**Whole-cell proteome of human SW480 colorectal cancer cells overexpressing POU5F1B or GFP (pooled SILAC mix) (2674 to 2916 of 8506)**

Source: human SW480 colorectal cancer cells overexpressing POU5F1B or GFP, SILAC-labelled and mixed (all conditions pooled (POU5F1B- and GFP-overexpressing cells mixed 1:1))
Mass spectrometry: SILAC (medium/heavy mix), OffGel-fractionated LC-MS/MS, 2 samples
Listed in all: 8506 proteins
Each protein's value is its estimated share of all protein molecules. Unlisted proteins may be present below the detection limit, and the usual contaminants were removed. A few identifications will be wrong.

| rank | gene name | accession | name | abundance (ppm) |
| --- | --- | --- | --- | --- |
| 2674 | OCRL | Q01968 | Inositol polyphosphate 5-phosphatase OCRL | 51 |
| 2675 | MACROD1 | Q9BQ69 | ADP-ribose glycohydrolase MACROD1 | 51 |
| 2676 | ARFRP1 | Q13795 | ADP-ribosylation factor-related protein 1 | 51 |
| 2677 | CEP41 | Q9BYV8 | Centrosomal protein of 41 kDa | 51 |
| 2678 | TSEN34 | Q9BSV6 | tRNA-splicing endonuclease subunit Sen34 | 51 |
| 2679 | STX3 | Q13277 | Syntaxin-3 | 51 |
| 2680 | NUP153 | P49790 | Nuclear pore complex protein Nup153 | 50 |
| 2681 | PHAX | Q9H814 | Phosphorylated adapter RNA export protein | 50 |
| 2682 | TRNT1 | Q96Q11 | CCA tRNA nucleotidyltransferase 1, mitochondrial | 50 |
| 2683 | AAGAB | Q6PD74 | Alpha- and gamma-adaptin-binding protein p34 | 50 |
| 2684 | SPC24 | Q8NBT2 | Kinetochore protein Spc24 | 50 |
| 2685 | PRNP | P04156 | Major prion protein | 50 |
| 2686 | CDC27 | P30260 | Cell division cycle protein 27 homolog | 50 |
| 2687 | NSMF | Q6X4W1 | NMDA receptor synaptonuclear signaling and neuronal migration factor | 50 |
| 2688 | ACBD3 | Q9H3P7 | Golgi resident protein GCP60 | 50 |
| 2689 | SAAL1 | Q96ER3 | Protein SAAL1 | 50 |
| 2690 | IPO11 | Q9UI26 | Importin-11 | 50 |
| 2691 | SCRN2 | Q96FV2 | Secernin-2 | 50 |
| 2692 | ELP1 | O95163 | Elongator complex protein 1 | 50 |
| 2693 | CYP51A1 | Q16850 | Lanosterol 14-alpha demethylase | 50 |
| 2694 | UBR7 | Q8N806 | Putative E3 ubiquitin-protein ligase UBR7 | 50 |
| 2695 | CHP1 | Q99653 | Calcineurin B homologous protein 1 | 50 |
| 2696 | DECR1 | Q16698 | 2,4-dienoyl-CoA reductase [(3E)-enoyl-CoA-producing], mitochondrial | 50 |
| 2697 | ERGIC2 | Q96RQ1 | Endoplasmic reticulum-Golgi intermediate compartment protein 2 | 50 |
| 2698 | LRRC40 | Q9H9A6 | Leucine-rich repeat-containing protein 40 | 50 |
| 2699 | STRN3 | Q13033 | Striatin-3 | 50 |
| 2700 | KIF2C | Q99661 | Kinesin-like protein KIF2C | 50 |
| 2701 | CTNNA2 | P26232 | Catenin alpha-2 | 50 |
| 2702 | CRTAP | O75718 | Cartilage-associated protein | 50 |
| 2703 | TMEM70 | Q9BUB7 | Transmembrane protein 70, mitochondrial | 50 |
| 2704 | PEX5 | P50542 | Peroxisomal targeting signal 1 receptor | 50 |
| 2705 | PRKAR1B | P31321 | cAMP-dependent protein kinase type I-beta regulatory subunit | 50 |
| 2706 | RAB3GAP2 | Q9H2M9 | Rab3 GTPase-activating protein non-catalytic subunit | 50 |
| 2707 | ANKFY1 | Q9P2R3 | Rabankyrin-5 | 50 |
| 2708 | SPC25 | Q9HBM1 | Kinetochore protein Spc25 | 50 |
| 2709 | AUP1 | Q9Y679 | Lipid droplet-regulating VLDL assembly factor AUP1 | 50 |
| 2710 | DNAJC11 | Q9NVH1 | DnaJ homolog subfamily C member 11 | 50 |
| 2711 | VPS4A | Q9UN37 | Vacuolar protein sorting-associated protein 4A | 50 |
| 2712 | APOL2 | Q9BQE5 | Apolipoprotein L2 | 50 |
| 2713 | SCAMP4 | Q969E2 | Secretory carrier-associated membrane protein 4 | 50 |
| 2714 | PXN | P49023 | Paxillin | 50 |
| 2715 | KATNAL2 | Q8IYT4 | Katanin p60 ATPase-containing subunit A-like 2 | 49 |
| 2716 | MRPL39 | Q9NYK5 | Large ribosomal subunit protein mL39 | 49 |
| 2717 | CCDC51 | Q96ER9 | Mitochondrial potassium channel | 49 |
| 2718 | PNO1 | Q9NRX1 | RNA-binding protein PNO1 | 49 |
| 2719 | TRAPPC4 | Q9Y296 | Trafficking protein particle complex subunit 4 | 49 |
| 2720 | GTF2E2 | P29084 | Transcription initiation factor IIE subunit beta | 49 |
| 2721 | PUM1 | Q14671 | Pumilio homolog 1 | 49 |
| 2722 | VPS11 | Q9H270 | Vacuolar protein sorting-associated protein 11 homolog | 49 |
| 2723 | CCNT1 | O60563 | Cyclin-T1 | 49 |
| 2724 | PLCB3 | Q01970 | 1-phosphatidylinositol 4,5-bisphosphate phosphodiesterase beta-3 | 49 |
| 2725 | SLK | Q9H2G2 | STE20-like serine/threonine-protein kinase | 49 |
| 2726 | GPN3 | Q9UHW5 | GPN-loop GTPase 3 | 49 |
| 2727 | GBE1 | Q04446 | 1,4-alpha-glucan-branching enzyme | 49 |
| 2728 | PRKACA | P17612 | cAMP-dependent protein kinase catalytic subunit alpha | 49 |
| 2729 | TOM1L2 | Q6ZVM7 | TOM1-like protein 2 | 49 |
| 2730 | FAM98A | Q8NCA5 | Protein FAM98A | 49 |
| 2731 | PELP1 | Q8IZL8 | Proline-, glutamic acid- and leucine-rich protein 1 | 49 |
| 2732 | ARHGAP4 | P98171 | Rho GTPase-activating protein 4 | 49 |
| 2733 | BID | P55957 | BH3-interacting domain death agonist | 49 |
| 2734 | EMC3 | Q9P0I2 | ER membrane protein complex subunit 3 | 49 |
| 2735 | GATC | O43716 | Glutamyl-tRNA(Gln) amidotransferase subunit C, mitochondrial | 49 |
| 2736 | ABHD12 | Q8N2K0 | Lysophosphatidylserine lipase ABHD12 | 49 |
| 2737 | RBM38 | Q9H0Z9 | RNA-binding protein 38 | 49 |
| 2738 | TNNC1 | P63316 | Troponin C, slow skeletal and cardiac muscles | 49 |
| 2739 | ANKRD28 | O15084 | Serine/threonine-protein phosphatase 6 regulatory ankyrin repeat subunit A | 49 |
| 2740 | PIGT | Q969N2 | GPI-anchor transamidase component PIGT | 49 |
| 2741 | NOL10 | Q9BSC4 | Nucleolar protein 10 | 49 |
| 2742 | ALDH4A1 | P30038 | Delta-1-pyrroline-5-carboxylate dehydrogenase, mitochondrial | 49 |
| 2743 | SSU72 | Q9NP77 | RNA polymerase II subunit A C-terminal domain phosphatase SSU72 | 49 |
| 2744 | THUMPD3 | Q9BV44 | tRNA (guanine(6)-N(2))-methyltransferase THUMP3 | 49 |
| 2745 | MCMBP | Q9BTE3 | Mini-chromosome maintenance complex-binding protein | 49 |
| 2746 | MPHOSPH6 | Q99547 | M-phase phosphoprotein 6 | 49 |
| 2747 | UNG | P13051 | Uracil-DNA glycosylase | 49 |
| 2748 | MGME1 | Q9BQP7 | Mitochondrial genome maintenance exonuclease 1 | 49 |
| 2749 | MRPS12 | O15235 | Small ribosomal subunit protein uS12m | 48 |
| 2750 | MEAK7 | Q6P9B6 | MTOR-associated protein MEAK7 | 48 |
| 2751 | HDGFL2 | Q7Z4V5 | Hepatoma-derived growth factor-related protein 2 | 48 |
| 2752 | DCTN5 | Q9BTE1 | Dynactin subunit 5 | 48 |
| 2753 | AARSD1 | Q9BTE6 | Alanyl-tRNA editing protein Aarsd1 | 48 |
| 2754 | CHMP5 | Q9NZZ3 | Charged multivesicular body protein 5 | 48 |
| 2755 | TM9SF1 | O15321 | Transmembrane 9 superfamily member 1 | 48 |
| 2756 | NELFE | P18615 | Negative elongation factor E | 48 |
| 2757 | ALDH6A1 | Q02252 | Methylmalonate-semialdehyde/malonate-semialdehyde dehydrogenase [acylating], mitochondrial | 48 |
| 2758 | MED4 | Q9NPJ6 | Mediator of RNA polymerase II transcription subunit 4 | 48 |
| 2759 | SMCHD1 | A6NHR9 | Structural maintenance of chromosomes flexible hinge domain-containing protein 1 | 48 |
| 2760 | PPP6R2 | O75170 | Serine/threonine-protein phosphatase 6 regulatory subunit 2 | 48 |
| 2761 | PDHX | O00330 | Pyruvate dehydrogenase protein X component, mitochondrial | 48 |
| 2762 | AAAS | Q9NRG9 | Aladin | 48 |
| 2763 | MRI1 | Q9BV20 | Methylthioribose-1-phosphate isomerase | 48 |
| 2764 | EMC6 | Q9BV81 | ER membrane protein complex subunit 6 | 48 |
| 2765 | GPX8 | Q8TED1 | Probable glutathione peroxidase 8 | 48 |
| 2766 | P4HA1 | P13674 | Prolyl 4-hydroxylase subunit alpha-1 | 48 |
| 2767 | C2orf72 | A6NCS6 | Uncharacterized protein C2orf72 | 48 |
| 2768 | TAF7 | Q15545 | Transcription initiation factor TFIID subunit 7 | 48 |
| 2769 | TIA1 | P31483 | Cytotoxic granule associated RNA binding protein TIA1 | 48 |
| 2770 | TXNL4A | P83876 | Thioredoxin-like protein 4A | 48 |
| 2771 | LRRC20 | Q8TCA0 | Leucine-rich repeat-containing protein 20 | 48 |
| 2772 | UBR4 | Q5T4S7 | E3 ubiquitin-protein ligase UBR4 | 48 |
| 2773 | RIPK1 | Q13546 | Receptor-interacting serine/threonine-protein kinase 1 | 48 |
| 2774 | NDC80 | O14777 | Kinetochore protein NDC80 homolog | 48 |
| 2775 | CDK9 | P50750 | Cyclin-dependent kinase 9 | 48 |
| 2776 | TRAPPC2L | Q9UL33 | Trafficking protein particle complex subunit 2-like protein | 48 |
| 2777 | PRKAG1 | P54619 | 5'-AMP-activated protein kinase subunit gamma-1 | 48 |
| 2778 | MRPS2 | Q9Y399 | Small ribosomal subunit protein uS2m | 48 |
| 2779 | PBXIP1 | Q96AQ6 | Pre-B-cell leukemia transcription factor-interacting protein 1 | 48 |
| 2780 | SEC23IP | Q9Y6Y8 | SEC23-interacting protein | 48 |
| 2781 | THOC5 | Q13769 | THO complex subunit 5 | 48 |
| 2782 | COX7C | P15954 | Cytochrome c oxidase subunit 7C, mitochondrial | 48 |
| 2783 | DPP7 | Q9UHL4 | Dipeptidyl peptidase 2 | 48 |
| 2784 | SCAMP1 | O15126 | Secretory carrier-associated membrane protein 1 | 48 |
| 2785 | TRAPPC1 | Q9Y5R8 | Trafficking protein particle complex subunit 1 | 48 |
| 2786 | PAAF1 | Q9BRP4 | Proteasomal ATPase-associated factor 1 | 48 |
| 2787 | TRIP11 | Q15643 | Thyroid receptor-interacting protein 11 | 47 |
| 2788 | UBL5 | Q9BZL1 | Ubiquitin-like protein 5 | 47 |
| 2789 | SRXN1 | Q9BYN0 | Sulfiredoxin-1 | 47 |
| 2790 | PLCG1 | P19174 | 1-phosphatidylinositol 4,5-bisphosphate phosphodiesterase gamma-1 | 47 |
| 2791 | TMEM209 | Q96SK2 | Transmembrane protein 209 | 47 |
| 2792 | HELLS | Q9NRZ9 | Lymphoid-specific helicase | 47 |
| 2793 | NAA25 | Q14CX7 | N-alpha-acetyltransferase 25, NatB auxiliary subunit | 47 |
| 2794 | MED19 | A0JLT2 | Mediator of RNA polymerase II transcription subunit 19 | 47 |
| 2795 | DRAP1 | Q14919 | Dr1-associated corepressor | 47 |
| 2796 | MED29 | Q9NX70 | Mediator of RNA polymerase II transcription subunit 29 | 47 |
| 2797 | EMC2 | Q15006 | ER membrane protein complex subunit 2 | 47 |
| 2798 | SQOR | Q9Y6N5 | Sulfide:quinone oxidoreductase, mitochondrial | 47 |
| 2799 | GABPA | Q06546 | GA-binding protein alpha chain | 47 |
| 2800 | IER3IP1 | Q9Y5U9 | Immediate early response 3-interacting protein 1 | 47 |
| 2801 | TBC1D15 | Q8TC07 | TBC1 domain family member 15 | 47 |
| 2802 | CCDC9 | Q9Y3X0 | Coiled-coil domain-containing protein 9 | 47 |
| 2803 | EXOC1 | Q9NV70 | Exocyst complex component 1 | 47 |
| 2804 | STXBP3 | O00186 | Syntaxin-binding protein 3 | 47 |
| 2805 | YME1L1 | Q96TA2 | ATP-dependent zinc metalloprotease YME1L1 | 47 |
| 2806 | ATP5PF | P18859 | ATP synthase peripheral stalk subunit F6, mitochondrial | 47 |
| 2807 | GMPPA | Q96IJ6 | Mannose-1-phosphate guanylyltransferase regulatory subunit alpha | 47 |
| 2808 | P3H1 | Q32P28 | Prolyl 3-hydroxylase 1 | 47 |
| 2809 | WDR74 | Q6RFH5 | WD repeat-containing protein 74 | 46 |
| 2810 | SLC6A8 | P48029 | Sodium- and chloride-dependent creatine transporter 1 | 46 |
| 2811 | TRAM1 | Q15629 | Translocating chain-associated membrane protein 1 | 46 |
| 2812 | SMARCA4 | P51532 | SWI/SNF-related matrix-associated actin-dependent regulator of chromatin subfamily A member 4 | 46 |
| 2813 | NECAP2 | Q9NVZ3 | Adaptin ear-binding coat-associated protein 2 | 46 |
| 2814 | KPNA6 | O60684 | Importin subunit alpha-7 | 46 |
| 2815 | CCDC134 | Q9H6E4 | Coiled-coil domain-containing protein 134 | 46 |
| 2816 | CBFB | Q13951 | Core-binding factor subunit beta | 46 |
| 2817 | WDR4 | P57081 | tRNA (guanine-N(7)-)-methyltransferase non-catalytic subunit WDR4 | 46 |
| 2818 | CTSC | P53634 | Dipeptidyl peptidase 1 | 46 |
| 2819 | ECHDC1 | Q9NTX5 | Ethylmalonyl-CoA decarboxylase | 46 |
| 2820 | METTL9 | Q9H1A3 | Protein-L-histidine N-pros-methyltransferase | 46 |
| 2821 | DDX20 | Q9UHI6 | Probable ATP-dependent RNA helicase DDX20 | 46 |
| 2822 | UBE2O | Q9C0C9 | (E3-independent) E2 ubiquitin-conjugating enzyme | 46 |
| 2823 | MYH10 | P35580 | Myosin-10 | 46 |
| 2824 | PAF1 | Q8N7H5 | RNA polymerase II-associated factor 1 homolog | 46 |
| 2825 | GSK3B | P49841 | Glycogen synthase kinase-3 beta | 46 |
| 2826 | GEMIN4 | P57678 | Gem-associated protein 4 | 46 |
| 2827 | NOC3L | Q8WTT2 | Nucleolar complex protein 3 homolog | 46 |
| 2828 | NR2C2AP | Q86WQ0 | Nuclear receptor 2C2-associated protein | 46 |
| 2829 | CSRP2 | Q16527 | Cysteine and glycine-rich protein 2 | 46 |
| 2830 | GEMIN7 | Q9H840 | Gem-associated protein 7 | 46 |
| 2831 | PDCD2 | Q16342 | Programmed cell death protein 2 | 46 |
| 2832 | RAB3GAP1 | Q15042 | Rab3 GTPase-activating protein catalytic subunit | 46 |
| 2833 | CMC2 | Q9NRP2 | COX assembly mitochondrial protein 2 homolog | 46 |
| 2834 | DDX54 | Q8TDD1 | ATP-dependent RNA helicase DDX54 | 46 |
| 2835 | RTF1 | Q92541 | RNA polymerase-associated protein RTF1 homolog | 46 |
| 2836 | WASF2 | Q9Y6W5 | Actin-binding protein WASF2 | 46 |
| 2837 | ORC5 | O43913 | Origin recognition complex subunit 5 | 46 |
| 2838 | CDCA5 | Q96FF9 | Sororin | 46 |
| 2839 | CHCHD6 | Q9BRQ6 | MICOS complex subunit MIC25 | 45 |
| 2840 | CAB39L | Q9H9S4 | Calcium-binding protein 39-like | 45 |
| 2841 | IBA57 | Q5T440 | Iron-sulfur cluster assembly factor IBA57, mitochondrial | 45 |
| 2842 | ZFPL1 | O95159 | Zinc finger protein-like 1 | 45 |
| 2843 | PVR | P15151 | Poliovirus receptor | 45 |
| 2844 | STAM2 | O75886 | Signal transducing adapter molecule 2 | 45 |
| 2845 | CYB5R2 | Q6BCY4 | NADH-cytochrome b5 reductase 2 | 45 |
| 2846 | OARD1 | Q9Y530 | ADP-ribose glycohydrolase OARD1 | 45 |
| 2847 | GNL2 | Q13823 | Nucleolar GTP-binding protein 2 | 45 |
| 2848 | NUDT16L1 | Q9BRJ7 | Tudor-interacting repair regulator protein | 45 |
| 2849 | PEX14 | O75381 | Peroxisomal membrane protein PEX14 | 45 |
| 2850 | RANGRF | Q9HD47 | Ran guanine nucleotide release factor | 45 |
| 2851 | COG3 | Q96JB2 | Conserved oligomeric Golgi complex subunit 3 | 45 |
| 2852 | BAG5 | Q9UL15 | BAG family molecular chaperone regulator 5 | 45 |
| 2853 | KAT7 | O95251 | Histone acetyltransferase KAT7 | 45 |
| 2854 | ANAPC7 | Q9UJX3 | Anaphase-promoting complex subunit 7 | 45 |
| 2855 | RBP7 | Q96R05 | Retinoid-binding protein 7 | 45 |
| 2856 | CPLX2 | Q6PUV4 | Complexin-2 | 45 |
| 2857 | L2HGDH | Q9H9P8 | L-2-hydroxyglutarate dehydrogenase, mitochondrial | 45 |
| 2858 | DAGLB | Q8NCG7 | Diacylglycerol lipase-beta | 45 |
| 2859 | CNOT1 | A5YKK6 | CCR4-NOT transcription complex subunit 1 | 45 |
| 2860 | ERGIC3 | Q9Y282 | Endoplasmic reticulum-Golgi intermediate compartment protein 3 | 45 |
| 2861 | NOL3 | O60936 | Nucleolar protein 3 | 45 |
| 2862 | NFYB | P25208 | Nuclear transcription factor Y subunit beta | 45 |
| 2863 | RAD51 | Q06609 | DNA repair protein RAD51 homolog 1 | 45 |
| 2864 | FN3K | Q9H479 | Fructosamine-3-kinase | 45 |
| 2865 | PHLDB1 | Q86UU1 | Pleckstrin homology-like domain family B member 1 | 45 |
| 2866 | ABCF3 | Q9NUQ8 | ATP-binding cassette sub-family F member 3 | 44 |
| 2867 | MED17 | Q9NVC6 | Mediator of RNA polymerase II transcription subunit 17 | 44 |
| 2868 | PAK4 | O96013 | Serine/threonine-protein kinase PAK 4 | 44 |
| 2869 | UFSP2 | Q9NUQ7 | Ufm1-specific protease 2 | 44 |
| 2870 | UBL7 | Q96S82 | Ubiquitin-like protein 7 | 44 |
| 2871 | NELFCD | Q8IXH7 | Negative elongation factor C/D | 44 |
| 2872 | TMEM106B | Q9NUM4 | Transmembrane protein 106B | 44 |
| 2873 | DCP1A | Q9NPI6 | mRNA-decapping enzyme 1A | 44 |
| 2874 | XRCC1 | P18887 | DNA repair protein XRCC1 | 44 |
| 2875 | AP3B1 | O00203 | AP-3 complex subunit beta-1 | 44 |
| 2876 | CCDC43 | Q96MW1 | Coiled-coil domain-containing protein 43 | 44 |
| 2877 | SMPD4 | Q9NXE4 | Sphingomyelin phosphodiesterase 4 | 44 |
| 2878 | POP4 | O95707 | Ribonuclease P protein subunit p29 | 44 |
| 2879 | APOBEC3F | Q8IUX4 | DNA dC->dU-editing enzyme APOBEC-3F | 44 |
| 2880 | ZNF384 | Q8TF68 | Zinc finger protein 384 | 44 |
| 2881 | DBR1 | Q9UK59 | Lariat debranching enzyme | 44 |
| 2882 | FAM169A | Q9Y6X4 | Soluble lamin-associated protein of 75 kDa | 44 |
| 2883 | TMEM41A | Q96HV5 | Transmembrane protein 41A | 44 |
| 2884 | NDUFB8 | O95169 | NADH dehydrogenase [ubiquinone] 1 beta subcomplex subunit 8, mitochondrial | 44 |
| 2885 | IDH3G | P51553 | Isocitrate dehydrogenase [NAD] subunit gamma, mitochondrial | 44 |
| 2886 | ARHGEF2 | Q92974 | Rho guanine nucleotide exchange factor 2 | 44 |
| 2887 | NMRAL1 | Q9HBL8 | NmrA-like family domain-containing protein 1 | 44 |
| 2888 | TOR1A | O14656 | Torsin-1A | 44 |
| 2889 | FAM118B | Q9BPY3 | Protein FAM118B | 44 |
| 2890 | METTL3 | Q86U44 | N(6)-adenosine-methyltransferase catalytic subunit METTL3 | 44 |
| 2891 | LSM7 | Q9UK45 | U6 snRNA-associated Sm-like protein LSm7 | 44 |
| 2892 | XAB2 | Q9HCS7 | Pre-mRNA-splicing factor SYF1 | 44 |
| 2893 | NUSAP1 | Q9BXS6 | Nucleolar and spindle-associated protein 1 | 44 |
| 2894 | KIF23 | Q02241 | Kinesin-like protein KIF23 | 44 |
| 2895 | ABLIM1 | O14639 | Actin-binding LIM protein 1 | 44 |
| 2896 | RABEPK | Q7Z6M1 | Rab9 effector protein with kelch motifs | 43 |
| 2897 | KNSTRN | Q9Y448 | Small kinetochore-associated protein | 43 |
| 2898 | SAFB2 | Q14151 | Scaffold attachment factor B2 | 43 |
| 2899 | STK39 | Q9UEW8 | STE20/SPS1-related proline-alanine-rich protein kinase | 43 |
| 2900 | SUN1 | O94901 | SUN domain-containing protein 1 | 43 |
| 2901 | LGALSL | Q3ZCW2 | Galectin-related protein | 43 |
| 2902 | HIP1 | O00291 | Huntingtin-interacting protein 1 | 43 |
| 2903 | NUDT19 | A8MXV4 | Acyl-coenzyme A diphosphatase NUDT19 | 43 |
| 2904 | SCARB1 | Q8WTV0 | Scavenger receptor class B member 1 | 43 |
| 2905 | UTP20 | O75691 | Small subunit processome component 20 homolog | 43 |
| 2906 | YES1 | P07947 | Tyrosine-protein kinase Yes | 43 |
| 2907 | TMEM237 | Q96Q45 | Transmembrane protein 237 | 43 |
| 2908 | ORC3 | Q9UBD5 | Origin recognition complex subunit 3 | 43 |
| 2909 | SLC25A15 | Q9Y619 | Mitochondrial ornithine transporter 1 | 43 |
| 2910 | KIN | O60870 | DNA/RNA-binding protein KIN17 | 43 |
| 2911 | IFT22 | Q9H7X7 | Intraflagellar transport protein 22 homolog | 43 |
| 2912 | DCAF1 | Q9Y4B6 | DDB1- and CUL4-associated factor 1 | 43 |
| 2913 | MTHFS | P49914 | 5-formyltetrahydrofolate cyclo-ligase | 43 |
| 2914 | GADD45GIP1 | Q8TAE8 | Large ribosomal subunit protein mL64 | 43 |
| 2915 | CYB5R1 | Q9UHQ9 | NADH-cytochrome b5 reductase 1 | 43 |
| 2916 | TRMT1 | Q9NXH9 | tRNA (guanine(26)-N(2))-dimethyltransferase | 43 |